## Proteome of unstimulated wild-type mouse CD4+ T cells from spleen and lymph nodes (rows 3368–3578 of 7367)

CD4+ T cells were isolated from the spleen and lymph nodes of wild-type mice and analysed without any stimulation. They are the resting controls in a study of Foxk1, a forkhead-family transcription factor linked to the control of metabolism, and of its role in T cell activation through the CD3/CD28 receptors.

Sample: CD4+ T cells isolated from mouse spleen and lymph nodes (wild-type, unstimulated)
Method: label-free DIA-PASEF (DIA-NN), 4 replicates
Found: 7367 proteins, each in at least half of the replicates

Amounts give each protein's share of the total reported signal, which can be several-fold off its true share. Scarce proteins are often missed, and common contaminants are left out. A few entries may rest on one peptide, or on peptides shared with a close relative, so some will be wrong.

Rank	Symbol	Protein	Abundance (ppm)	Detected in
3368	1700037H04Rik	RIKEN cDNA 1700037H04 gene	47	4/4
3369	Dpy30	Protein dpy-30 homolog	47	4/4
3370	Sntb2	Beta-2-syntrophin	47	4/4
3371	Mlycd	Malonyl-CoA decarboxylase, mitochondrial	47	4/4
3372	Mphosph6	M-phase phosphoprotein 6	47	4/4
3373	Vwa1	von Willebrand factor A domain-containing protein 1	47	4/4
3374	Naa16	N-alpha-acetyltransferase 16, NatA auxiliary subunit	47	4/4
3375	Prr14	Proline-rich protein 14	47	4/4
3376	Pitpnc1	Cytoplasmic phosphatidylinositol transfer protein 1	47	4/4
3377	Exoc7	Exocyst complex component 7	47	4/4
3378	Sde2	Splicing regulator SDE2	47	4/4
3379	Eif1	Eukaryotic translation initiation factor 1	47	4/4
3380	Pitpnm1	Membrane-associated phosphatidylinositol transfer protein 1	47	4/4
3381	Gtf2e2	General transcription factor IIE subunit 2	47	4/4
3382	Slc27a4	Long-chain fatty acid transport protein 4	47	4/4
3383	Polr3c	DNA-directed RNA polymerase III subunit RPC3	47	4/4
3384	Daxx	Death domain-associated protein 6	47	4/4
3385	Hsdl2	Hydroxysteroid dehydrogenase-like protein 2	47	4/4
3386	Tor1b	Torsin-1B	47	4/4
3387	Gstm1	Glutathione S-transferase Mu 1	47	4/4
3388	Sms	Spermine synthase	47	4/4
3389	Rock2	Rho-associated protein kinase 2	47	4/4
3390	Zfand6	AN1-type zinc finger protein 6	47	4/4
3391	Scrib	Protein scribble homolog	47	4/4
3392	Tomm5	Mitochondrial import receptor subunit TOM5 homolog	47	3/4
3393	Slc29a1	Equilibrative nucleoside transporter 1	47	4/4
3394	Cavin2	Caveolae-associated protein 2	47	4/4
3395	Banp	Protein BANP	47	4/4
3396	Syne1	Nesprin-1	47	4/4
3397	Syf2	Pre-mRNA-splicing factor SYF2	47	4/4
3398	Tnpo3	Transportin-3	47	4/4
3399	Arid5a	AT-rich interactive domain-containing protein 5A	47	4/4
3400	Dpm3	Dolichol-phosphate mannosyltransferase subunit 3	47	4/4
3401	Ing4	Inhibitor of growth protein 4	47	4/4
3402	Itgb6	Integrin beta-6	47	4/4
3403	Med23	Mediator of RNA polymerase II transcription subunit 23	47	4/4
3404	Gapvd1	GTPase-activating protein and VPS9 domain-containing protein 1	47	4/4
3405	Trmt1	tRNA (guanine(26)-N(2))-dimethyltransferase	47	4/4
3406	Tra2a	Transformer-2 protein homolog alpha	47	4/4
3407	Cenpc	Centromere protein C	47	4/4
3408	Nsmce3	Non-structural maintenance of chromosomes element 3 homolog	47	4/4
3409	Esf1	ESF1 homolog	47	4/4
3410	Elp3	Elongator complex protein 3	47	4/4
3411	Mrpl27	Large ribosomal subunit protein bL27m	47	4/4
3412	Camk2g	Calcium/calmodulin-dependent protein kinase type II subunit gamma	47	4/4
3413	Thap11	THAP domain-containing protein 11	47	4/4
3414	Endog	Endonuclease G, mitochondrial	47	4/4
3415	Lnpk	Endoplasmic reticulum junction formation protein lunapark	46	4/4
3416	Scml4	Sex comb on midleg-like protein 4	46	4/4
3417	Lig1	DNA ligase 1	46	4/4
3418	Emc6	ER membrane protein complex subunit 6	46	4/4
3419	Snip1	Smad nuclear-interacting protein 1	46	4/4
3420	Ndufa5	NADH dehydrogenase [ubiquinone] 1 alpha subcomplex subunit 5	46	4/4
3421	Jagn1	Protein jagunal homolog 1	46	4/4
3422	Tmx4	Thioredoxin-related transmembrane protein 4	46	4/4
3423	Carnmt1	Carnosine N-methyltransferase	46	4/4
3424	Trappc2l	Trafficking protein particle complex subunit 2-like protein	46	4/4
3425	Nol9	Polynucleotide 5'-hydroxyl-kinase NOL9	46	4/4
3426	Elf2	ETS-related transcription factor Elf-2	46	4/4
3427	Sfswap	Splicing factor, suppressor of white-apricot homolog	46	4/4
3428	Ap3s1	AP-3 complex subunit sigma-1	46	4/4
3429	Nmd3	60S ribosomal export protein NMD3	46	4/4
3430	Pias1	E3 SUMO-protein ligase PIAS1	46	4/4
3431	Letmd1	LETM1 domain-containing protein 1	46	4/4
3432	Tmem160	Transmembrane protein 160	46	4/4
3433	Tesc	Calcineurin B homologous protein 3	46	4/4
3434	Pagr1a	PAXIP1-associated glutamate-rich protein 1A	46	4/4
3435	Igkv1-135	Immunoglobulin kappa variable 1-135	46	4/4
3436	Eif2b5	Translation initiation factor eIF2B subunit epsilon	46	4/4
3437	Tbl1x	F-box-like/WD repeat-containing protein TBL1X	46	4/4
3438	Rrp36	Ribosomal RNA processing protein 36 homolog	46	4/4
3439	Pitpnb	Phosphatidylinositol transfer protein beta isoform	46	4/4
3440	Rsbn1l	Round spermatid basic protein 1-like	46	4/4
3441	Dera	Deoxyribose-phosphate aldolase	46	4/4
3442	Syn2	Synapsin-2	46	4/4
3443	Trbv1	T cell receptor beta, variable 1	46	4/4
3444	Mtr	Methionine synthase	46	4/4
3445	Rcn1	Reticulocalbin-1	46	4/4
3446	Wac	WW domain-containing adapter protein with coiled-coil	46	4/4
3447	Ccdc51	Mitochondrial potassium channel	46	4/4
3448	Elp5	Elongator complex protein 5	46	4/4
3449	Nanp	N-acylneuraminate-9-phosphatase	46	4/4
3450	Tubb2a	Tubulin beta-2A chain	46	4/4
3451	Mtch1	Mitochondrial carrier homolog 1	46	4/4
3452	Kat6a	Histone acetyltransferase KAT6A	46	4/4
3453	Angel2	Protein angel homolog 2	46	4/4
3454	Arl8a	ADP-ribosylation factor-like protein 8A	46	4/4
3455	Trappc6b	Trafficking protein particle complex subunit 6B	46	4/4
3456	Sema4d	Semaphorin-4D	46	4/4
3457	Ormdl1	ORM1-like protein 1	46	4/4
3458	Znf143	Zinc finger protein 143	46	4/4
3459	Mau2	MAU2 chromatid cohesion factor homolog	46	4/4
3460	Rheb	GTP-binding protein Rheb	45	4/4
3461	Shc1	SHC-transforming protein 1	45	4/4
3462	Naa35	N-alpha-acetyltransferase 35, NatC auxiliary subunit	45	4/4
3463	Ints5	Integrator complex subunit 5	45	4/4
3464	Man1a1	Mannosyl-oligosaccharide 1,2-alpha-mannosidase IA	45	4/4
3465	Sqstm1	Sequestosome-1	45	4/4
3466	Ubr7	Putative E3 ubiquitin-protein ligase UBR7	45	4/4
3467	Nostrin	Nostrin	45	3/4
3468	Hells	Lymphocyte-specific helicase	45	4/4
3469	Ppp4r3b	Serine/threonine-protein phosphatase 4 regulatory subunit 3B	45	4/4
3470	Ccz1	Vacuolar fusion protein CCZ1 homolog	45	4/4
3471	Mycbp2	E3 ubiquitin-protein ligase MYCBP2	45	4/4
3472	Vti1a	Vesicle transport through interaction with t-SNAREs homolog 1A	45	4/4
3473	Dcun1d5	DCN1-like protein 5	45	4/4
3474	Gatd1	Glutamine amidotransferase-like class 1 domain-containing protein 1	45	4/4
3475	Rnf31	E3 ubiquitin-protein ligase RNF31	45	4/4
3476	Eaf1	ELL-associated factor 1	45	4/4
3477	Mmrn1	Multimerin-1	45	4/4
3478	Thg1l	Probable tRNA(His) guanylyltransferase	45	4/4
3479	Parg	Poly(ADP-ribose) glycohydrolase	45	4/4
3480	Ptdss1	Phosphatidylserine synthase 1	45	4/4
3481	Gadd45gip1	Large ribosomal subunit protein mL64	45	4/4
3482	Nfrkb	Nuclear factor related to kappa-B-binding protein	45	4/4
3483	Fyttd1	UAP56-interacting factor	45	4/4
3484	Foxred1	FAD-dependent oxidoreductase domain-containing protein 1	45	4/4
3485	Recql	ATP-dependent DNA helicase Q1	45	4/4
3486	Mrpl17	Large ribosomal subunit protein bL17m	45	4/4
3487	Kiaa2013	Uncharacterized protein KIAA2013	45	4/4
3488	Cnot11	CCR4-NOT transcription complex subunit 11	45	4/4
3489	Smad3	Mothers against decapentaplegic homolog 3	45	4/4
3490	Bgn	Biglycan	45	4/4
3491	Ino80	Chromatin-remodeling ATPase INO80	45	4/4
3492	Urb1	Nucleolar pre-ribosomal-associated protein 1	45	4/4
3493	Naaa	N-acylethanolamine-hydrolyzing acid amidase	45	4/4
3494	Pdxp	Chronophin	45	4/4
3495	Stim2	Stromal interaction molecule 2	45	4/4
3496	Twf1	Twinfilin-1	45	4/4
3497	Polr1b	DNA-directed RNA polymerase I subunit RPA2	45	4/4
3498	Ciao1	Probable cytosolic iron-sulfur protein assembly protein CIAO1	44	4/4
3499	Nqo2	Ribosyldihydronicotinamide dehydrogenase [quinone]	44	4/4
3500	Spag9	C-Jun-amino-terminal kinase-interacting protein 4	44	4/4
3501	Vps52	Vacuolar protein sorting-associated protein 52 homolog	44	4/4
3502	Slc52a3	Solute carrier family 52, riboflavin transporter, member 3	44	4/4
3503	Ints4	Integrator complex subunit 4	44	4/4
3504	Acaca	Acetyl-CoA carboxylase 1	44	4/4
3505	Pogz	Pogo transposable element with ZNF domain	44	4/4
3506	Usp51	Ubiquitin carboxyl-terminal hydrolase 51	44	2/4
3507	Washc5	WASH complex subunit 5	44	4/4
3508	Psmg2	Proteasome assembly chaperone 2	44	4/4
3509	Galnt12	Polypeptide N-acetylgalactosaminyltransferase 12	44	4/4
3510	Ddx31	ATP-dependent DNA helicase DDX31	44	4/4
3511	Cdc16	Cell division cycle protein 16 homolog	44	4/4
3512	Ccdc127	Coiled-coil domain-containing protein 127	44	4/4
3513	Exoc8	Exocyst complex component 8	44	4/4
3514	Slc35a4	Probable UDP-sugar transporter protein SLC35A4	44	4/4
3515	Arl6ip4	ADP-ribosylation factor-like protein 6-interacting protein 4	44	4/4
3516	Shpk	Sedoheptulokinase	44	4/4
3517	Itpr2	Inositol 1,4,5-trisphosphate-gated calcium channel ITPR2	44	4/4
3518	Dph7	Diphthine methyltransferase	44	4/4
3519	Gabarapl2	Gamma-aminobutyric acid receptor-associated protein-like 2	44	4/4
3520	Sun1	SUN domain-containing protein 1	44	4/4
3521	Spen	Msx2-interacting protein	44	4/4
3522	Dctn4	Dynactin subunit 4	44	4/4
3523	Ecpas	Proteasome adapter and scaffold protein ECM29	44	4/4
3524	Pdp1	[Pyruvate dehydrogenase [acetyl-transferring]]-phosphatase 1, mitochondrial	44	4/4
3525	Pptc7	Protein phosphatase PTC7 homolog	44	4/4
3526	Med1	Mediator of RNA polymerase II transcription subunit 1	44	4/4
3527	Nop9	Nucleolar protein 9	44	4/4
3528	Pold3	DNA polymerase delta subunit 3	44	4/4
3529	Nudcd1	NudC domain-containing protein 1	44	4/4
3530	Ltn1	E3 ubiquitin-protein ligase listerin	44	4/4
3531	Pxdn	Peroxidasin homolog	44	4/4
3532	Gale	UDP-glucose 4-epimerase	44	4/4
3533	Prdm2	PR domain-containing 2, with ZNF domain	44	4/4
3534	Tfeb	Transcription factor EB	44	4/4
3535	Rnaset2a/Rnaset2b	Ribonuclease T2-A	44	4/4
3536	Cep128	Centrosomal protein of 128 kDa	44	4/4
3537	Trmt1l	tRNA (guanine(27)-N(2))-dimethyltransferase	44	4/4
3538	Ntpcr	Cancer-related nucleoside-triphosphatase homolog	44	4/4
3539	Pfn2	Profilin-2	44	4/4
3540	Col18a1	Collagen alpha-1(XVIII) chain	44	4/4
3541	Nlrx1	NLR family member X1	43	4/4
3542	Map2k6	Dual specificity mitogen-activated protein kinase kinase 6	43	4/4
3543	Tut7	Terminal uridylyltransferase 7	43	4/4
3544	Syne2	Nesprin-2	43	4/4
3545	Odf2	Outer dense fiber protein 2	43	4/4
3546	Tnrc18	Trinucleotide repeat-containing gene 18 protein	43	4/4
3547	Cul2	Cullin-2	43	4/4
3548	Pus7l	Pseudouridylate synthase PUS7L	43	4/4
3549	Mtif2	Translation initiation factor IF-2, mitochondrial	43	4/4
3550	Pygo2	Pygopus 2	43	4/4
3551	Klhl9	Kelch-like protein 9	43	4/4
3552	Abracl	Costars family protein ABRACL	43	4/4
3553	Nherf2	Na(+)/H(+) exchange regulatory cofactor NHE-RF2	43	4/4
3554	Gtf3c3	General transcription factor IIIC, polypeptide 3	43	4/4
3555	Lrch4	Leucine-rich repeat and calponin homology domain-containing protein 4	43	4/4
3556	Mitd1	MIT domain-containing protein 1	43	4/4
3557	Armc1	Armadillo repeat-containing protein 1	43	4/4
3558	Carmil2	Capping protein, Arp2/3 and myosin-I linker protein 2	43	4/4
3559	Dnah9	Dynein, axonemal, heavy chain 9	43	4/4
3560	Tbxa2r	Thromboxane A2 receptor	43	4/4
3561	Stxbp3	Syntaxin-binding protein 3	43	4/4
3562	Nsdhl	Sterol-4-alpha-carboxylate 3-dehydrogenase, decarboxylating	43	4/4
3563	Eif4enif1	Eukaryotic translation initiation factor 4E transporter	43	4/4
3564	Wdr73	Integrator complex assembly factor WDR73	43	4/4
3565	Sema4c	Semaphorin-4C	43	2/4
3566	Dffb	DNA fragmentation factor subunit beta	43	4/4
3567	Rnf126	E3 ubiquitin-protein ligase RNF126	43	4/4
3568	Noc3l	Nucleolar complex protein 3 homolog	43	4/4
3569	Mast3	Microtubule-associated serine/threonine-protein kinase 3	43	4/4
3570	Kansl2	KAT8 regulatory NSL complex subunit 2	43	4/4
3571	Strip1	Striatin-interacting protein 1	43	4/4
3572	Pfn3	Profilin-3	43	4/4
3573	Tmem120a	Transmembrane protein 120A	43	4/4
3574	Ear1	Eosinophil cationic protein 1	43	4/4
3575	Rps6kb2	Ribosomal protein S6 kinase beta-2	43	4/4
3576	Fcrla	Fc receptor-like A	43	4/4
3577	Tmem71	Transmembrane protein 71	43	4/4
3578	Kti12	Protein KTI12 homolog	43	4/4